# Human plasma metabolites at 71 hours of high-dose glucagon versus saline infusion, reversed-phase negative mode

Volunteers with overweight or obesity were randomized to a continuous three-day intravenous infusion of glucagon at 25 ng/kg/min or of saline, with identical inpatient conditions. Overnight-fasted plasma drawn near the end of the infusion was compared between the two groups. Glucagon is the pancreatic counter-regulatory hormone to insulin, stimulating gluconeogenesis, amino acid catabolism and ketogenesis.

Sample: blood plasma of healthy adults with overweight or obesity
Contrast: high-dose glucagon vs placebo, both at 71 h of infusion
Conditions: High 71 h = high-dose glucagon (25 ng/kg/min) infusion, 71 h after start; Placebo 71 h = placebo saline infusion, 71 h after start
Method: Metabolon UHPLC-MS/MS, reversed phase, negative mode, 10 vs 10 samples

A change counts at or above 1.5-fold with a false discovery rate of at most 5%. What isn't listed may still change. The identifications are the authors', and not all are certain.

Of 274 compounds tested, 8 were higher and 20 lower in “High 71 h” than in “Placebo 71 h”.

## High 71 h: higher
Dihydrouracil: 1.9×, 9/10 agree; 3-Hydroxyisovaleric acid: 1.8×, 10/10 agree; FA 20:1: 1.7×, 10/10 agree; Indolelactic acid: 1.7×, 10/10 agree; FA 19:1: 1.6×, 10/10 agree; FA 22:3: 1.6×, 10/10 agree; Isovaleric acid: 1.5×, 9/10 agree; FA 20:2: 1.5×, 10/10 agree.

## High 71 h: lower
Ursodeoxycholic acid: 4.8×, 8/10 agree; Methyl glucopyranoside: 4.2×, 10/10 agree; Deoxycholic acid: 3.7×, 10/10 agree; Deoxycholic acid glucuronide: 3.3×, 9/10 agree; Glycochenodeoxycholic acid glucuronide: 3.3×, 10/10 agree; Deoxycholic acid sulfate (tentative): 3×, 10/10 agree; 2,6-Dihydroxybenzoic acid: 2.4×, 9/10 agree; gamma-Glutamylleucine: 2.3×, 10/10 agree; Guaiacol sulfate: 2.1×, 9/10 agree; N-Acetyl-2-aminooctanoic acid (tentative): 1.9×, 10/10 agree; Dopamine 3-O-sulfate: 1.9×, 9/10 agree; Indolepropionic acid: 1.9×, 10/10 agree; Phenylalanyltryptophan: 1.8×, 10/10 agree; Acisoga: 1.8×, 10/10 agree; gamma-Glutamylphenylalanine: 1.8×, 10/10 agree; Pyroglutamic acid: 1.7×, 10/10 agree; O-Sulfotyrosine: 1.7×, 10/10 agree; Glycocholenic acid sulfate (tentative): 1.7×, 10/10 agree; N1-Methyl-2-pyridone-5-carboxamide: 1.7×, 10/10 agree; Catechol sulfate: 1.5×, 9/10 agree.

Bile acids and their conjugates, including ursodeoxycholic, deoxycholic and glycochenodeoxycholic acid glucuronide, are lower with glucagon. Because the comparison is between different people, and bile acid levels vary widely from person to person, part of this difference may be individual. 3-Hydroxyisovaleric and isovaleric acids, both products of leucine breakdown, are higher.